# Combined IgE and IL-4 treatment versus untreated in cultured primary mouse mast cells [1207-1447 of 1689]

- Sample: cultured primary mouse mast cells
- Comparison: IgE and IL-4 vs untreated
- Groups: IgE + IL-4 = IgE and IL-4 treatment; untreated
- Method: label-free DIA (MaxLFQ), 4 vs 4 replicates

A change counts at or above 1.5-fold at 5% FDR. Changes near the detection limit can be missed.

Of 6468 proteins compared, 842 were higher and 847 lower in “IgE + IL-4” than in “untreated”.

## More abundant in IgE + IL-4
Glucocorticoid-induced transcript 1 protein (Glcci1) [Q8K3I9]: 1.7x; Major facilitator superfamily domain-containing protein 8 (Mfsd8) [Q8BH31]: 1.7x; Corrinoid adenosyltransferase MMAB (Mmab) [Q9D273]: 1.7x; Palmitoyltransferase ZDHHC5 (Zdhhc5) [Q8VDZ4]: 1.7x; Serine/arginine-rich splicing factor 6 (Srsf6) [Q3TWW8]: 1.7x; Transmembrane protein 9B (Tmem9b) [Q9JJR8]: 1.7x; B-cell receptor-associated protein 31 (Bcap31) [Q61335]: 1.7x; Type II inositol 3,4-bisphosphate 4-phosphatase (Inpp4b) [Q6P1Y8]: 1.6x; Tumor necrosis factor receptor superfamily member 21 (Tnfrsf21) [Q9EPU5]: 1.6x; C-Maf-inducing protein (Cmip) [Q9D486]: 1.6x; U1 small nuclear ribonucleoprotein C (Snrpc) [Q62241]: 1.6x; 26S proteasome non-ATPase regulatory subunit 4 (Psmd4) [O35226]: 1.6x; Crk-like protein (Crkl) [P47941]: 1.6x; Cathepsin O (Ctso) [Q8BM88]: 1.6x; Protein FAM177A1 (Fam177a1) [Q8BR63]: 1.6x; Golgi membrane protein 1 (Golm1) [Q91XA2]: 1.6x; eIF5-mimic protein 1 (Bzw2) [Q91VK1]: 1.6x; H/ACA ribonucleoprotein complex subunit 2 (Nhp2) [Q9CRB2]: 1.6x; Syntaxin-8 (Stx8) [O88983]: 1.6x; H-2 class I histocompatibility antigen, D-B alpha chain (H2-D1) [P01899]: 1.6x; Vesicle transport through interaction with t-SNAREs homolog 1A (Vti1a) [O89116]: 1.6x; MICAL-like protein 2 (Micall2) [Q3TN34]: 1.6x; Dimethyladenosine transferase 1, mitochondrial (Tfb1m) [Q8JZM0]: 1.6x; Polyamine-transporting ATPase 13A3 (Atp13a3) [Q5XF89]: 1.6x; Coordinator of PRMT5 and differentiation stimulator (Coprs) [Q9CQ13]: 1.6x; MICOS complex subunit Mic19 (Chchd3) [Q9CRB9]: 1.6x.
Small ribosomal subunit protein eS19 (Rps19) [Q9CZX8]: 1.6x; Acylphosphatase-2 (Acyp2) [P56375]: 1.6x; 5-azacytidine-induced protein 2 (Azi2) [Q9QYP6]: 1.6x; Elongation factor 1-delta (Eef1d) [P57776]: 1.6x; Charged multivesicular body protein 5 (Chmp5) [Q9D7S9]: 1.6x; ADP-ribosylation factor-like protein 8A (Arl8a) [Q8VEH3]: 1.6x; Nucleobindin-1 (Nucb1) [Q02819]: 1.6x; Myocardin-related transcription factor B (Mrtfb) [P59759]: 1.6x; Calcineurin B homologous protein 1 (Chp1) [P61022]: 1.6x; Uncharacterized protein C6orf47 homolog (D17h6s53e) [Q9Z1R4]: 1.6x; Syncoilin (Sync) [Q9EPM5]: 1.6x; Phosphatidylinositol 3-kinase regulatory subunit alpha (Pik3r1) [P26450]: 1.6x; Centrosomal protein CCDC61 (Ccdc61) [Q3UJV1]: 1.6x; Solute carrier family 2, facilitated glucose transporter member 1 (Slc2a1) [P17809]: 1.6x; Receptor-type tyrosine-protein phosphatase S (Ptprs) [B0V2N1]: 1.6x; Immediate early response 3-interacting protein 1 (Ier3ip1) [Q9CR20]: 1.6x; Ubiquitin-conjugating enzyme E2 D1 (Ube2d1) [P61080]: 1.6x; Ankyrin repeat domain-containing protein 49 (Ankrd49) [Q8VE42]: 1.6x; Synaptojanin-2-binding protein (Synj2bp) [Q9D6K5]: 1.6x; Tyrosine-protein phosphatase non-receptor type 2 (Ptpn2) [Q06180]: 1.6x; COMM domain-containing protein 9 (Commd9) [Q8K2Q0]: 1.6x; Synaptophysin (Syp) [Q62277]: 1.6x; Terminal uridylyltransferase 4 (Tut4) [B2RX14]: 1.6x; Misshapen-like kinase 1 (Mink1) [Q9JM52]: 1.6x; ATP synthase F(0) complex subunit f, mitochondrial (Atp5mf) [P56135]: 1.6x; 3-hydroxyacyl-CoA dehydrogenase type-2 (Hsd17b10) [O08756]: 1.6x.
BLOC-1-related complex subunit 7 (Borcs7) [Q9CRC6]: 1.6x; COX assembly mitochondrial protein 2 homolog (Cmc2) [Q8K199]: 1.6x; Mechanosensitive cation channel TMEM63B (Tmem63b) [Q3TWI9]: 1.6x; Deubiquitinase OTUD6B (Otud6b) [Q8K2H2]: 1.6x; Small ribosomal subunit protein mS31 (Mrps31) [Q61733]: 1.6x; Ubiquitin-conjugating enzyme E2 R2 (Ube2r2) [Q6ZWZ2]: 1.6x; Autophagy protein 5 (Atg5) [Q99J83]: 1.6x; Vesicle-associated membrane protein 7 (Vamp7) [P70280]: 1.6x; Cytochrome b5 type B (Cyb5b) [Q9CQX2]: 1.6x; Sodium-dependent phosphate transporter 2 (Slc20a2) [Q80UP8]: 1.6x; Protein IWS1 homolog (Iws1) [Q8C1D8]: 1.6x; Fibroleukin (Fgl2) [P12804]: 1.6x; ATP-dependent 6-phosphofructokinase, platelet type (Pfkp) [Q9WUA3]: 1.6x; Cytochrome c oxidase subunit 7A2, mitochondrial (Cox7a2) [P48771]: 1.6x; Acetyl-CoA acetyltransferase, cytosolic (Acat2) [Q8CAY6]: 1.6x; Kinesin-like protein KIF23 (Kif23) [E9Q5G3]: 1.6x; Ankyrin repeat domain-containing protein 46 (Ankrd46) [Q8BTZ5]: 1.6x; Heterogeneous nuclear ribonucleoprotein H2 (Hnrnph2) [P70333]: 1.6x; Phosphatidylinositol 5-phosphate 4-kinase type-2 gamma (Pip4k2c) [Q91XU3]: 1.6x; ATP synthase peripheral stalk subunit F6, mitochondrial (Atp5pf) [P97450]: 1.6x; H(+)/Cl(-) exchange transporter 7 (Clcn7) [O70496]: 1.6x; Phosphopantothenate--cysteine ligase (Ppcs) [Q8VDG5]: 1.6x; Anaphase-promoting complex subunit 15 (Anapc15) [P60007]: 1.6x; Charged multivesicular body protein 4b (Chmp4b) [Q9D8B3]: 1.6x; BRI3-binding protein (Bri3bp) [Q8BXV2]: 1.6x; Phosphatidylinositol 4-phosphate 3-kinase C2 domain-containing subunit alpha (Pik3c2a) [Q61194]: 1.6x.
COMM domain-containing protein 3 (Commd3) [Q63829]: 1.6x; Protein disulfide-isomerase A4 (Pdia4) [P08003]: 1.6x; Cytochrome c oxidase subunit 5A, mitochondrial (Cox5a) [P12787]: 1.6x; Solute carrier family 2, facilitated glucose transporter member 6 (Slc2a6) [Q3UDF0]: 1.6x; UV excision repair protein RAD23 homolog B (Rad23b) [P54728]: 1.6x; CDK5 and ABL1 enzyme substrate 2 (Cables2) [Q8K3M5]: 1.6x; Protein kinase C iota type (Prkci) [Q62074]: 1.6x; Large ribosomal subunit protein eL43 (Rpl37a) [P61514]: 1.6x; Alpha-ketoglutarate dehydrogenase component 4 (Kgd4) [Q9CQX8]: 1.6x; Eukaryotic translation initiation factor 5A-1 (Eif5a) [P63242]: 1.6x; Aspartyl aminopeptidase (Dnpep) [Q9Z2W0]: 1.6x; Transmembrane protein 106B (Tmem106b) [Q80X71]: 1.6x; ADP-ribosylation factor GTPase-activating protein 2 (Arfgap2) [Q99K28]: 1.6x; Ectopic P granules protein 5 homolog (Epg5) [Q80TA9]: 1.6x; Lysophosphatidic acid receptor 1 (Lpar1) [P61793]: 1.6x; H/ACA ribonucleoprotein complex subunit 1 (Gar1) [Q9CY66]: 1.6x; Transgelin-2 (Tagln2) [Q9WVA4]: 1.6x; SAM and SH3 domain-containing protein 3 (Sash3) [Q8K352]: 1.6x; Calcium homeostasis modulator protein 2 (Calhm2) [Q8VEC4]: 1.6x; DnaJ homolog subfamily A member 4 (Dnaja4) [Q9JMC3]: 1.6x; Protein canopy homolog 3 (Cnpy3) [Q9DAU1]: 1.6x; Protein DEK (Dek) [Q7TNV0]: 1.6x; Reticulophagy regulator 2 (Retreg2) [Q6NS82]: 1.6x; Interleukin-3 receptor subunit alpha (Il3ra) [P26952]: 1.6x; Calcium-regulated heat stable protein 1 (Carhsp1) [Q9CR86]: 1.6x; Activated CDC42 kinase 1 (Tnk2) [O54967]: 1.6x.
Endophilin-A2 (Sh3gl1) [Q62419]: 1.6x; Rho GDP-dissociation inhibitor 2 (Arhgdib) [Q61599]: 1.6x; Phospholipid-transporting ATPase IH (Atp11a) [P98197]: 1.6x; Thioredoxin reductase 2, mitochondrial (Txnrd2) [Q9JLT4]: 1.6x; Arpin (Arpin) [Q9D0A3]: 1.6x; Biogenesis of lysosome-related organelles complex 1 subunit 1 (Bloc1s1) [O55102]: 1.6x; TSC22 domain family protein 4 (Tsc22d4) [Q9EQN3]: 1.6x; Small ribosomal subunit protein eS25 (Rps25) [P62852]: 1.6x; Tetraspanin-13 (Tspan13) [Q9D8C2]: 1.6x; Tropomodulin-3 (Tmod3) [Q9JHJ0]: 1.6x; Guanylate kinase (Guk1) [Q64520]: 1.6x; Bcl-2-associated transcription factor 1 (Bclaf1) [Q8K019]: 1.6x; Golgi-resident adenosine 3',5'-bisphosphate 3'-phosphatase (Bpnt2) [Q80V26]: 1.6x; EMILIN-1 (Emilin1) [Q99K41]: 1.6x; Rho guanine nucleotide exchange factor 28 (Arhgef28) [P97433]: 1.6x; Calpain-5 (Capn5) [O08688]: 1.6x.

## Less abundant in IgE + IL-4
DDB1- and CUL4-associated factor 6 (Dcaf6) [Q9DC22]: 1.6x; Non-SMC condensin I complex, subunit G (Ncapg) [E9PWG6]: 1.6x; Glucoside xylosyltransferase 1 (Gxylt1) [Q3UHH8]: 1.6x; Glutamate--cysteine ligase regulatory subunit (Gclm) [O09172]: 1.6x; Trophoblast glycoprotein-like (Tpbgl) [Q8C013]: 1.6x; DNA-directed RNA polymerase I subunit RPA1 (Polr1a) [O35134]: 1.6x; TAR DNA-binding protein 43 (Tardbp) [Q921F2]: 1.6x; Ubiquitin carboxyl-terminal hydrolase 24 (Usp24) [B1AY13]: 1.6x; Zinc finger ZZ-type and EF-hand domain-containing protein 1 (Zzef1) [Q5SSH7]: 1.6x; RuvB-like 1 (Ruvbl1) [P60122]: 1.6x; RAD51-associated protein 1 (Rad51ap1) [Q8C551]: 1.6x; Protein LSM14 homolog B (Lsm14b) [Q8CGC4]: 1.6x; Malonyl-CoA decarboxylase, mitochondrial (Mlycd) [Q99J39]: 1.6x; DEAH (Asp-Glu-Ala-His) box polypeptide 37 (Dhx37) [Q6NZL1]: 1.6x; Structural maintenance of chromosomes protein 2 (Smc2) [Q8CG48]: 1.6x; Transmembrane protease serine 11B-like protein (Tmprss11b) [Q14C59]: 1.6x; Transformation/transcription domain-associated protein (Trrap) [Q80YV3]: 1.6x; Mitochondrial inner membrane m-AAA protease component AFG3L1 (Afg3l1) [Q920A7]: 1.6x; Annexin A7 (Anxa7) [Q07076]: 1.6x; TLE family member 5 (Tle5) [P63002]: 1.6x.
NADH dehydrogenase [ubiquinone] 1 alpha subcomplex subunit 10, mitochondrial (Ndufa10) [Q99LC3]: 1.6x; Nuclear receptor coactivator 2 (Ncoa2) [Q61026]: 1.6x; Exportin-4 (Xpo4) [Q9ESJ0]: 1.6x; E3 ubiquitin-protein ligase UHRF2 (Uhrf2) [Q7TMI3]: 1.6x; Ubiquitin carboxyl-terminal hydrolase 39 (Usp39) [Q3TIX9]: 1.6x; ETS-related transcription factor Elf-4 (Elf4) [Q9Z2U4]: 1.6x; Zinc finger FYVE domain-containing protein 26 (Zfyve26) [Q5DU37]: 1.6x; Tetratricopeptide repeat protein 7B (Ttc7b) [E9Q6P5]: 1.6x; Proline and serine-rich protein 1 (Proser1) [Q5PRE5]: 1.6x; Acyl-CoA dehydrogenase family member 11 (Acad11) [Q80XL6]: 1.6x; Importin subunit beta-1 (Kpnb1) [P70168]: 1.6x; HECT and RLD domain-containing E3 ubiquitin protein ligase family member 1 (Herc1) [E9PZP8]: 1.6x; Centriolin (Cntrl) [A2AL36]: 1.6x; RAS guanyl-releasing protein 4 (Rasgrp4) [Q8BTM9]: 1.6x; Zinc finger protein 280C (Znf280c) [Q6P3Y5]: 1.6x; GA-binding protein alpha chain (Gabpa) [Q00422]: 1.6x; Interferon regulatory factor 2-binding protein 1 (Irf2bp1) [Q8R3Y8]: 1.6x; FERRY endosomal RAB5 effector complex subunit 3 (Ferry3) [Q91YN0]: 1.6x; Transcriptional regulator QRICH1 (Qrich1) [Q3UA37]: 1.6x; Importin subunit alpha-5 (Kpna1) [Q60960]: 1.6x.
Protein O-mannosyl-transferase TMTC3 (Tmtc3) [Q8BRH0]: 1.6x; Serine palmitoyltransferase 2 (Sptlc2) [P97363]: 1.6x; Iron-sulfur clusters transporter ABCB7, mitochondrial (Abcb7) [Q61102]: 1.6x; Ribonuclease P protein subunit p30 (Rpp30) [O88796]: 1.6x; ATP-binding cassette sub-family D member 3 (Abcd3) [P55096]: 1.6x; Activating signal cointegrator 1 complex subunit 1 (Ascc1) [Q9D8Z1]: 1.6x; Importin-11 (Ipo11) [Q8K2V6]: 1.6x; NADH dehydrogenase [ubiquinone] 1 beta subcomplex subunit 4 (Ndufb4) [Q9CQC7]: 1.6x; Nucleolar protein 58 (Nop58) [Q6DFW4]: 1.6x; Ubiquitin-protein ligase E3A (Ube3a) [O08759]: 1.6x; DNA (cytosine-5)-methyltransferase 3A (Dnmt3a) [O88508]: 1.6x; Mitochondrial inner membrane m-AAA protease component AFG3L2 (Afg3l2) [Q8JZQ2]: 1.6x; Protein SDA1 homolog (Sdad1) [Q80UZ2]: 1.6x; Brefeldin A-inhibited guanine nucleotide-exchange protein 2 (Arfgef2) [A2A5R2]: 1.6x; 2-oxoglutarate dehydrogenase complex component E1 (Ogdh) [Q60597]: 1.6x; H/ACA ribonucleoprotein complex subunit DKC1 (Dkc1) [Q9ESX5]: 1.6x; Tetratricopeptide repeat protein 39B (Ttc39b) [Q8BYY4]: 1.6x; BRD4-interacting chromatin-remodeling complex-associated protein (Bicra) [F8VPZ9]: 1.6x; Sacsin (Sacs) [Q9JLC8]: 1.6x; Serine/threonine-protein phosphatase 2A 65 kDa regulatory subunit A alpha isoform (Ppp2r1a) [Q76MZ3]: 1.6x.
Cleavage and polyadenylation specificity factor subunit 7 (Cpsf7) [Q8BTV2]: 1.6x; Neurolysin, mitochondrial (Nln) [Q91YP2]: 1.6x; Serine/threonine-protein phosphatase PGAM5, mitochondrial (Pgam5) [Q8BX10]: 1.6x; Telomere-associated protein RIF1 (Rif1) [Q6PR54]: 1.6x; Kinesin-like protein (Kifc5b) [E9PUA5]: 1.6x; NADH-ubiquinone oxidoreductase 75 kDa subunit, mitochondrial (Ndufs1) [Q91VD9]: 1.6x; Sentrin-specific protease 1 (Senp1) [P59110]: 1.6x; Ribonuclease P protein subunit p38 (Rpp38) [Q80UU2]: 1.6x; SEC14-like protein 1 (Sec14l1) [A8Y5H7]: 1.6x; Signal recognition particle receptor subunit alpha (Srpra) [Q9DBG7]: 1.6x; Glutamate--cysteine ligase catalytic subunit (Gclc) [P97494]: 1.6x; Protein farnesyltransferase/geranylgeranyltransferase type-1 subunit alpha (Fnta) [Q61239]: 1.6x; DNA ligase 3 (Lig3) [P97386]: 1.6x; Mannosyl-oligosaccharide glucosidase (Mogs) [Q80UM7]: 1.6x; RNA helicase (Dhx16) [G3X8X0]: 1.6x; RIKEN cDNA 2310022A10 gene (2310022A10Rik) [A0A087WRI8]: 1.6x; NAD-dependent protein deacetylase sirtuin-1 (Sirt1) [Q923E4]: 1.6x; RIKEN cDNA 2900026A02 gene (2900026A02Rik) [A0A1B0GR85]: 1.6x; Cyclin-A2 (Ccna2) [P51943]: 1.6x; Splicing factor, proline- and glutamine-rich (Sfpq) [Q8VIJ6]: 1.6x.
Sorting nexin-7 (Snx7) [Q9CY18]: 1.6x; NudC domain-containing protein 1 (Nudcd1) [Q6PIP5]: 1.6x; Nucleus accumbens-associated protein 1 (Nacc1) [Q7TSZ8]: 1.6x; Serine hydrolase-like protein (Serhl) [Q9EPB5]: 1.6x; NADH dehydrogenase [ubiquinone] 1 alpha subcomplex subunit 6 (Ndufa6) [Q9CQZ5]: 1.6x; BRCA2 and CDKN1A-interacting protein (Bccip) [Q9CWI3]: 1.6x; Zinc finger SWIM domain-containing protein 8 (Zswim8) [Q3UHH1]: 1.6x; Isocitrate dehydrogenase [NAD] subunit gamma 1, mitochondrial (Idh3g) [P70404]: 1.6x; U3 small nucleolar ribonucleoprotein protein IMP3 (Imp3) [Q921Y2]: 1.6x; Proteolipid protein 2 (Plp2) [Q9R1Q7]: 1.6x; Inositol 1,4,5-trisphosphate-gated calcium channel ITPR3 (Itpr3) [P70227]: 1.6x; Transcription factor Sp2 (Sp2) [Q9D2H6]: 1.6x; Nuclear mitotic apparatus protein 1 (Numa1) [E9Q7G0]: 1.6x; Lanosterol 14-alpha demethylase (Cyp51a1) [Q8K0C4]: 1.6x; tRNA-splicing endonuclease subunit Sen54 (Tsen54) [Q8C2A2]: 1.6x; MICOS complex subunit Mic60 (Immt) [Q8CAQ8]: 1.6x; ATP synthase peripheral stalk subunit b, mitochondrial (Atp5pb) [Q9CQQ7]: 1.6x; Beta-catenin-like protein 1 (Ctnnbl1) [Q9CWL8]: 1.6x; Kinetochore protein NDC80 homolog (Ndc80) [Q9D0F1]: 1.6x; Desumoylating isopeptidase 1 (Desi1) [Q9CQT7]: 1.6x.
Poly(U)-binding-splicing factor PUF60 (Puf60) [Q3UEB3]: 1.6x; Heterogeneous nuclear ribonucleoprotein H3 (Hnrnph3) [D3YWT1]: 1.6x; Membrane-associated phosphatidylinositol transfer protein 1 (Pitpnm1) [O35954]: 1.6x; Protein Wiz (Wiz) [O88286]: 1.6x; Serine/threonine-protein phosphatase 4 regulatory subunit 3B (Ppp4r3b) [Q922R5]: 1.6x; Structure-specific endonuclease subunit SLX4 (Slx4) [Q6P1D7]: 1.6x; tRNA-dihydrouridine(16/17) synthase [NAD(P)(+)]-like (Dus1l) [Q8C2P3]: 1.6x; A-kinase anchor protein 10, mitochondrial (Akap10) [O88845]: 1.6x; Acyl-coenzyme A thioesterase 2, mitochondrial (Acot2) [Q9QYR9]: 1.6x; Large ribosomal subunit protein mL38 (Mrpl38) [Q8K2M0]: 1.6x; Cysteine protease ATG4B (Atg4b) [Q8BGE6]: 1.6x; Pre-mRNA-splicing factor RBM22 (Rbm22) [Q8BHS3]: 1.6x; Zinc finger MYM-type protein 4 (Zmym4) [A2A791]: 1.6x; E3 ubiquitin-protein ligase Topors (Topors) [Q80Z37]: 1.6x; Mitotic spindle assembly checkpoint protein MAD2A (Mad2l1) [Q9Z1B5]: 1.6x; Zinc finger C3HC-type protein 1 (Zc3hc1) [Q80YV2]: 1.6x; Pescadillo homolog (Pes1) [Q9EQ61]: 1.6x; Small ribosomal subunit protein mS26 (Mrps26) [Q80ZS3]: 1.6x; Mitochondrial potassium channel (Ccdc51) [Q3URS9]: 1.6x; Growth arrest-specific protein 7 (Gas7) [Q60780]: 1.6x.
ATP-binding cassette sub-family D member 1 (Abcd1) [P48410]: 1.6x.